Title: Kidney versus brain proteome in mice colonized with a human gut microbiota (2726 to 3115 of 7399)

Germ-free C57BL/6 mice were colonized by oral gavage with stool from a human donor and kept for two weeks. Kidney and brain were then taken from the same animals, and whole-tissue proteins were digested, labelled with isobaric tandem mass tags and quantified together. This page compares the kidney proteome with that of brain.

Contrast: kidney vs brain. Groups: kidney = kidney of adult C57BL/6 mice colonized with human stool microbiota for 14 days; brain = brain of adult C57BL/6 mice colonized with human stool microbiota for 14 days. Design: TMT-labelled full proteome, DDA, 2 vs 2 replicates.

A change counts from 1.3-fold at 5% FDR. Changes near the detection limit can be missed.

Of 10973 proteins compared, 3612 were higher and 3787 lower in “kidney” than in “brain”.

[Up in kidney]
- Aprt; 2.2-fold, 2/2 agree
- Tmem72; 2.2-fold, 2/2 agree
- Gnpat; 2.2-fold, 2/2 agree
- Arhgef5; 2.2-fold, 2/2 agree
- Agt; 2.2-fold, 2/2 agree
- Acd; 2.2-fold, 2/2 agree
- Trmt10c; 2.2-fold, 2/2 agree
- Ralb; 2.2-fold, 2/2 agree
- Timm17b; 2.2-fold, 2/2 agree
- Srd5a3; 2.2-fold, 2/2 agree
- Igtp; 2.2-fold, 2/2 agree
- Gon7; 2.2-fold, 2/2 agree
- Mtg1; 2.2-fold, 2/2 agree
- Thsd4; 2.2-fold, 2/2 agree
- Dpp7; 2.2-fold, 2/2 agree
- Stxbp2; 2.2-fold, 2/2 agree
- Mettl8; 2.2-fold, 2/2 agree
- Net1; 2.2-fold, 2/2 agree
- Trip10; 2.2-fold, 2/2 agree
- Plscr2; 2.2-fold, 2/2 agree
- Rtp3; 2.1-fold, 2/2 agree
- Naaa; 2.1-fold, 2/2 agree
- Rpia; 2.1-fold, 2/2 agree
- Sdr42e1; 2.1-fold, 2/2 agree
- Parl; 2.1-fold, 2/2 agree
- Spr; 2.1-fold, 2/2 agree
- Rnf135; 2.1-fold, 2/2 agree
- Frk; 2.1-fold, 2/2 agree
- Pla1a; 2.1-fold, 2/2 agree
- Coa6; 2.1-fold, 2/2 agree
- Eps8l1; 2.1-fold, 2/2 agree
- Slc34a2; 2.1-fold, 2/2 agree
- Cfh; 2.1-fold, 2/2 agree
- Ighv5-9-1; 2.1-fold, 2/2 agree
- Chrd; 2.1-fold, 2/2 agree
- Pdss1; 2.1-fold, 2/2 agree
- Cyb5b; 2.1-fold, 2/2 agree
- N4bp2l2; 2.1-fold, 2/2 agree
- Mecom; 2.1-fold, 2/2 agree
- She; 2.1-fold, 2/2 agree
- Igsf5; 2.1-fold, 2/2 agree
- Sh3yl1; 2.1-fold, 2/2 agree
- Ghr; 2.1-fold, 2/2 agree
- Stat6; 2.1-fold, 2/2 agree
- P3h3; 2.1-fold, 2/2 agree
- Hspa1b; 2.1-fold, 2/2 agree
- Arhgap42; 2.1-fold, 2/2 agree
- Tstd1; 2.1-fold, 2/2 agree
- Tnfaip2; 2.1-fold, 2/2 agree
- Slc9a2; 2.1-fold, 2/2 agree
- Bpgm; 2.1-fold, 2/2 agree
- Cycs; 2.1-fold, 2/2 agree
- Mvd; 2.1-fold, 2/2 agree
- Chchd7; 2.1-fold, 2/2 agree
- Mtus1; 2.1-fold, 2/2 agree
- Tmem115; 2.1-fold, 2/2 agree
- Filip1l; 2.1-fold, 2/2 agree
- Tvp23b; 2.1-fold, 2/2 agree
- Spp2; 2.1-fold, 2/2 agree
- Tek; 2.1-fold, 2/2 agree
- Galnt7; 2.1-fold, 2/2 agree
- Mrpl57; 2.1-fold, 2/2 agree
- Rars2; 2.1-fold, 2/2 agree
- Serpinh1; 2.1-fold, 2/2 agree
- Larp4; 2.1-fold, 2/2 agree
- Ifi35; 2.1-fold, 2/2 agree
- Pdlim5; 2.1-fold, 2/2 agree
- Mycbp; 2.1-fold, 2/2 agree
- Ptpn21; 2.1-fold, 2/2 agree
- Mst1; 2.1-fold, 2/2 agree
- Mrps6; 2.1-fold, 2/2 agree
- Palld; 2.1-fold, 2/2 agree
- Akap1; 2.1-fold, 2/2 agree
- Fcho2; 2.1-fold, 2/2 agree
- Smtn; 2.1-fold, 2/2 agree
- Gfm1; 2.1-fold, 2/2 agree
- Ang; 2.1-fold, 2/2 agree
- H2-K1; 2.1-fold, 2/2 agree
- F13b; 2.1-fold, 2/2 agree
- Tob1; 2.1-fold, 2/2 agree
- Ogdh; 2.1-fold, 2/2 agree
- Tmtc3; 2.1-fold, 2/2 agree
- Bid; 2.1-fold, 2/2 agree
- Mrpl33; 2.1-fold, 2/2 agree
- Mrpl43; 2.1-fold, 2/2 agree
- Mrps18b; 2.1-fold, 2/2 agree
- Q9CWB7, Glutaredoxin-like protein C5orf63 homolog; 2.1-fold, 2/2 agree
- Ndufb2; 2.1-fold, 2/2 agree
- Cnn1; 2.1-fold, 2/2 agree
- P4ha1; 2.1-fold, 2/2 agree
- Coq8a; 2.1-fold, 2/2 agree
- Tagln; 2.1-fold, 2/2 agree
- C4b; 2.1-fold, 2/2 agree
- Cpn1; 2.1-fold, 2/2 agree
- Slc6a8; 2.1-fold, 2/2 agree
- Acaa2; 2.1-fold, 2/2 agree
- Ripk1; 2.1-fold, 2/2 agree
- Bloc1s6; 2.1-fold, 2/2 agree
- Cyp2e1; 2.1-fold, 2/2 agree
- Abhd5; 2.1-fold, 2/2 agree
- P2rx4; 2.1-fold, 2/2 agree
- Hyal2; 2.1-fold, 2/2 agree
- Lamb3; 2.1-fold, 2/2 agree
- Ggt5; 2.1-fold, 2/2 agree
- Gpam; 2.1-fold, 2/2 agree
- Mrps9; 2.1-fold, 2/2 agree
- Nherf4; 2.1-fold, 2/2 agree
- Taco1; 2.1-fold, 2/2 agree
- Jchain; 2.1-fold, 2/2 agree
- Dlst; 2.1-fold, 2/2 agree
- Slirp; 2.1-fold, 2/2 agree
- Vsig4; 2.1-fold, 2/2 agree
- Aldh1l1; 2.1-fold, 2/2 agree
- Nudt14; 2.1-fold, 2/2 agree
- Man2b1; 2.1-fold, 2/2 agree
- Mrpl38; 2.1-fold, 2/2 agree
- Tinf2; 2.1-fold, 2/2 agree
- Pdk4; 2.1-fold, 2/2 agree
- Crp; 2.1-fold, 2/2 agree
- C6; 2.1-fold, 2/2 agree
- Igf2bp2; 2.1-fold, 2/2 agree
- Pyurf; 2.1-fold, 2/2 agree
- Mtfr1; 2.1-fold, 2/2 agree
- Tsen54; 2.1-fold, 2/2 agree
- Etfbkmt; 2.1-fold, 2/2 agree
- Tor1b; 2.1-fold, 2/2 agree
- Acot13; 2.1-fold, 2/2 agree
- Slc25a34; 2.1-fold, 2/2 agree
- Rplp0; 2.1-fold, 2/2 agree
- Mgmt; 2.1-fold, 2/2 agree
- Ptgs1; 2.1-fold, 2/2 agree
- Ccs; 2.1-fold, 2/2 agree
- Mrps15; 2.1-fold, 2/2 agree
- Psmb10; 2.1-fold, 2/2 agree
- Dnase1l1; 2.1-fold, 2/2 agree
- Mrpl48; 2.1-fold, 2/2 agree
- Oxsm; 2.1-fold, 2/2 agree
- Ddx21; 2.1-fold, 2/2 agree
- Bcap31; 2.1-fold, 2/2 agree
- Lipe; 2.1-fold, 2/2 agree
- Tmem192; 2.1-fold, 2/2 agree
- Timm23; 2.1-fold, 2/2 agree
- Pank1; 2.1-fold, 2/2 agree
- Acot9; 2.1-fold, 2/2 agree
- Sec11a; 2.1-fold, 2/2 agree
- Tstd2; 2.1-fold, 2/2 agree
- Nek8; 2.1-fold, 2/2 agree
- Ces1b; 2-fold, 2/2 agree
- Yipf4; 2-fold, 2/2 agree
- BC035947; 2-fold, 2/2 agree
- Mrps2; 2-fold, 2/2 agree
- Igfals; 2-fold, 2/2 agree
- Abca13; 2-fold, 2/2 agree
- Cgn; 2-fold, 2/2 agree
- Xrcc5; 2-fold, 2/2 agree
- Bcorl1; 2-fold, 2/2 agree
- Emx1; 2-fold, 2/2 agree
- Tmem126b; 2-fold, 2/2 agree
- Naprt; 2-fold, 2/2 agree
- Tmed7; 2-fold, 2/2 agree
- Fhit; 2-fold, 2/2 agree
- Rrbp1; 2-fold, 2/2 agree
- Cd5l; 2-fold, 2/2 agree
- Dad1; 2-fold, 2/2 agree
- Prorp; 2-fold, 2/2 agree
- Fut9; 2-fold, 2/2 agree
- Cpa3; 2-fold, 2/2 agree
- Dennd3; 2-fold, 2/2 agree
- Ddost; 2-fold, 2/2 agree
- Castor1; 2-fold, 2/2 agree
- Prelid3b; 2-fold, 2/2 agree
- Cers2; 2-fold, 2/2 agree
- Coq8b; 2-fold, 2/2 agree
- Tns1; 2-fold, 2/2 agree
- Mgat1; 2-fold, 2/2 agree
- Ap3b1; 2-fold, 2/2 agree
- Rp1l1; 2-fold, 2/2 agree
- Plcg2; 2-fold, 2/2 agree
- Q8VE95, UPF0598 protein C8orf82 homolog; 2-fold, 2/2 agree
- Psmb9; 2-fold, 2/2 agree
- Pm20d2; 2-fold, 2/2 agree
- Tgfbr2; 2-fold, 2/2 agree
- Mia2; 2-fold, 2/2 agree
- Met; 2-fold, 2/2 agree
- Scel; 2-fold, 2/2 agree
- Znf706; 2-fold, 2/2 agree
- Mrpl23; 2-fold, 2/2 agree
- Rer1; 2-fold, 2/2 agree
- Inhca; 2-fold, 2/2 agree
- Oma1; 2-fold, 2/2 agree
- Pnpla2; 2-fold, 2/2 agree
- Rnase4; 2-fold, 2/2 agree
- Col12a1; 2-fold, 2/2 agree
- Hps3; 2-fold, 2/2 agree
- Ppp2r1b; 2-fold, 2/2 agree

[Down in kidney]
- Kcnh1; 2.9-fold, 2/2 agree
- Armc6; 2.9-fold, 2/2 agree
- Myef2; 2.9-fold, 2/2 agree
- Abcc8; 2.9-fold, 2/2 agree
- Pafah1b2; 2.9-fold, 2/2 agree
- Epm2aip1; 2.9-fold, 2/2 agree
- Ywhaq; 2.9-fold, 2/2 agree
- Rps6ka5; 2.9-fold, 2/2 agree
- Pcdh11x; 2.9-fold, 2/2 agree
- Pcdh17; 2.9-fold, 2/2 agree
- Ptprs; 2.9-fold, 2/2 agree
- Cntn3; 2.9-fold, 2/2 agree
- Agap3; 2.9-fold, 2/2 agree
- St3gal5; 2.9-fold, 2/2 agree
- Wdr37; 2.9-fold, 2/2 agree
- Tnik; 2.9-fold, 2/2 agree
- Whrn; 2.9-fold, 2/2 agree
- Camsap1; 2.9-fold, 2/2 agree
- Ptpre; 2.9-fold, 2/2 agree
- Rcan3; 2.9-fold, 2/2 agree
- Fam110b; 2.9-fold, 2/2 agree
- Tom1l2; 2.9-fold, 2/2 agree
- Stxbp6; 2.9-fold, 2/2 agree
- Elmo2; 2.9-fold, 2/2 agree
- Slc20a2; 2.9-fold, 2/2 agree
- Ophn1; 2.9-fold, 2/2 agree
- Rufy3; 2.9-fold, 2/2 agree
- Lrrc49; 2.9-fold, 2/2 agree
- Grid1; 2.9-fold, 2/2 agree
- Sema4f; 2.9-fold, 2/2 agree
- Atp6v0c; 2.9-fold, 2/2 agree
- Carns1; 2.9-fold, 2/2 agree
- Bcas3; 2.9-fold, 2/2 agree
- Ocrl; 2.9-fold, 2/2 agree
- Zdhhc8; 2.9-fold, 2/2 agree
- Gga3; 2.9-fold, 2/2 agree
- Frmd4a; 2.9-fold, 2/2 agree
- Sarm1; 2.9-fold, 2/2 agree
- Gnb3; 2.9-fold, 2/2 agree
- Gabarapl2; 2.9-fold, 2/2 agree
- Sox10; 2.9-fold, 2/2 agree
- Tph2; 2.9-fold, 2/2 agree
- Cnksr2; 2.9-fold, 2/2 agree
- Llgl1; 2.9-fold, 2/2 agree
- Abl2; 2.9-fold, 2/2 agree
- Gabrb3; 2.9-fold, 2/2 agree
- Ica1; 2.9-fold, 2/2 agree
- Nol3; 2.9-fold, 2/2 agree
- Hace1; 2.9-fold, 2/2 agree
- Dynll1; 2.9-fold, 2/2 agree
- C9orf72; 2.8-fold, 2/2 agree
- Epdr1; 2.8-fold, 2/2 agree
- Nudt17; 2.8-fold, 2/2 agree
- Mdga1; 2.8-fold, 2/2 agree
- Nrsn1; 2.8-fold, 2/2 agree
- Ntng2; 2.8-fold, 2/2 agree
- Mboat2; 2.8-fold, 2/2 agree
- Slc24a3; 2.8-fold, 2/2 agree
- Dtna; 2.8-fold, 2/2 agree
- Dnal4; 2.8-fold, 2/2 agree
- Sccpdh; 2.8-fold, 2/2 agree
- Mapk8; 2.8-fold, 2/2 agree
- Grip1; 2.8-fold, 2/2 agree
- Slc12a2; 2.8-fold, 2/2 agree
- Ppp2r2b; 2.8-fold, 2/2 agree
- Rpp25; 2.8-fold, 2/2 agree
- Rassf5; 2.8-fold, 2/2 agree
- Rbfox1; 2.8-fold, 2/2 agree
- Fabp1; 2.8-fold, 2/2 agree
- Maoa; 2.8-fold, 2/2 agree
- Lmtk3; 2.8-fold, 2/2 agree
- Mtx3; 2.8-fold, 2/2 agree
- Ksr1; 2.8-fold, 2/2 agree
- Srgap1; 2.8-fold, 2/2 agree
- Slc22a23; 2.8-fold, 2/2 agree
- Lgi4; 2.8-fold, 2/2 agree
- Znrf1; 2.8-fold, 2/2 agree
- Plppr3; 2.8-fold, 2/2 agree
- Prkg2; 2.8-fold, 2/2 agree
- Entpd2; 2.8-fold, 2/2 agree
- Efnb2; 2.8-fold, 2/2 agree
- Ahnak2; 2.8-fold, 2/2 agree
- Cdc42ep4; 2.8-fold, 2/2 agree
- Acbd7; 2.8-fold, 2/2 agree
- Slc30a10; 2.8-fold, 2/2 agree
- Twf2; 2.8-fold, 2/2 agree
- Cep76; 2.8-fold, 2/2 agree
- Ppp1r17; 2.8-fold, 2/2 agree
- Ppp2ca; 2.8-fold, 2/2 agree
- Ttc3; 2.8-fold, 2/2 agree
- Kif21a; 2.8-fold, 2/2 agree
- Aida; 2.8-fold, 2/2 agree
- Stac2; 2.8-fold, 2/2 agree
- Rnf112; 2.8-fold, 2/2 agree
- Sulf1; 2.8-fold, 2/2 agree
- Cdk17; 2.8-fold, 2/2 agree
- Braf; 2.8-fold, 2/2 agree
- Actl6b; 2.8-fold, 2/2 agree
- Dusp15; 2.8-fold, 2/2 agree
- Lysmd1; 2.8-fold, 2/2 agree
- Htra1; 2.8-fold, 2/2 agree
- Gnb2; 2.8-fold, 2/2 agree
- Atp2a1; 2.8-fold, 2/2 agree
- Trp53i11; 2.8-fold, 2/2 agree
- Chn2; 2.8-fold, 2/2 agree
- Tbc1d10b; 2.8-fold, 2/2 agree
- Nsmf; 2.8-fold, 2/2 agree
- Matk; 2.8-fold, 2/2 agree
- Cdh18; 2.8-fold, 2/2 agree
- Gprin2; 2.8-fold, 2/2 agree
- Thnsl1; 2.8-fold, 2/2 agree
- Wdr7; 2.8-fold, 2/2 agree
- Ppp1r7; 2.7-fold, 2/2 agree
- Mtus2; 2.7-fold, 2/2 agree
- Mical3; 2.7-fold, 2/2 agree
- Epm2a; 2.7-fold, 2/2 agree
- Ap2s1; 2.7-fold, 2/2 agree
- Fibp; 2.7-fold, 2/2 agree
- Npy1r; 2.7-fold, 2/2 agree
- Neb; 2.7-fold, 2/2 agree
- Jakmip2; 2.7-fold, 2/2 agree
- Neurl1; 2.7-fold, 2/2 agree
- Tollip; 2.7-fold, 2/2 agree
- Dennd4b; 2.7-fold, 2/2 agree
- Plxdc1; 2.7-fold, 2/2 agree
- Tac3; 2.7-fold, 2/2 agree
- Zer1; 2.7-fold, 2/2 agree
- Rab31; 2.7-fold, 2/2 agree
- Harbi1; 2.7-fold, 2/2 agree
- Tsr2; 2.7-fold, 2/2 agree
- Srr; 2.7-fold, 2/2 agree
- Ptk2b; 2.7-fold, 2/2 agree
- Cbr3; 2.7-fold, 2/2 agree
- Mast1; 2.7-fold, 2/2 agree
- Chrna4; 2.7-fold, 2/2 agree
- Ckm; 2.7-fold, 2/2 agree
- Limd2; 2.7-fold, 2/2 agree
- Prph; 2.7-fold, 2/2 agree
- Trim36; 2.7-fold, 2/2 agree
- Kcnip2; 2.7-fold, 2/2 agree
- Plxnc1; 2.7-fold, 2/2 agree
- Slc17a6; 2.7-fold, 2/2 agree
- Nuak1; 2.7-fold, 2/2 agree
- Lrp1b; 2.7-fold, 2/2 agree
- Josd2; 2.7-fold, 2/2 agree
- Kbtbd3; 2.7-fold, 2/2 agree
- Csmd2; 2.7-fold, 2/2 agree
- Tmem132d; 2.7-fold, 2/2 agree
- Gsk3a; 2.7-fold, 2/2 agree
- Drp2; 2.7-fold, 2/2 agree
- Cdr2l; 2.7-fold, 2/2 agree
- Cdk16; 2.7-fold, 2/2 agree
- Dck; 2.7-fold, 2/2 agree
- Kbtbd11; 2.7-fold, 2/2 agree
- Tbc1d30; 2.7-fold, 2/2 agree
- Eml1; 2.7-fold, 2/2 agree
- Large1; 2.7-fold, 2/2 agree
- Vash1; 2.7-fold, 2/2 agree
- Kifap3; 2.7-fold, 2/2 agree
- Tmod1; 2.7-fold, 2/2 agree
- Arhgap35; 2.7-fold, 2/2 agree
- Wfs1; 2.7-fold, 2/2 agree
- Kctd14; 2.7-fold, 2/2 agree
- Sp4; 2.7-fold, 2/2 agree
- Plpp3; 2.7-fold, 2/2 agree
- Clstn3; 2.7-fold, 2/2 agree
- Ano8; 2.7-fold, 2/2 agree
- Tecpr1; 2.7-fold, 2/2 agree
- Abhd17b; 2.7-fold, 2/2 agree
- Ankfn1; 2.7-fold, 2/2 agree
- Prxl2b; 2.7-fold, 2/2 agree
- Rnmt; 2.7-fold, 2/2 agree
- Arpc5l; 2.7-fold, 2/2 agree
- Rbms3; 2.7-fold, 2/2 agree
- Igdcc4; 2.7-fold, 2/2 agree
- Lrp12; 2.7-fold, 2/2 agree
- Abcb1a; 2.7-fold, 2/2 agree
- Cers4; 2.7-fold, 2/2 agree
- Arhgap23; 2.7-fold, 2/2 agree
- Rgs19; 2.7-fold, 2/2 agree
- Epb41l2; 2.7-fold, 2/2 agree
- Cacna1i; 2.7-fold, 2/2 agree
- Trim3; 2.7-fold, 2/2 agree
- Tmem121b; 2.7-fold, 2/2 agree
- Asap1; 2.7-fold, 2/2 agree
- Cyp4x1; 2.7-fold, 2/2 agree
- Tusc2; 2.7-fold, 2/2 agree
- Q8BZJ8, Uncharacterized protein C8orf34 homolog; 2.7-fold, 2/2 agree
- Cacna1g; 2.7-fold, 2/2 agree
- Nalcn; 2.7-fold, 2/2 agree
- Dnm1l; 2.6-fold, 2/2 agree
- Dna2; 2.6-fold, 2/2 agree
- Grin2d; 2.6-fold, 2/2 agree
- Pspc1; 2.6-fold, 2/2 agree
- Slc25a4; 2.6-fold, 2/2 agree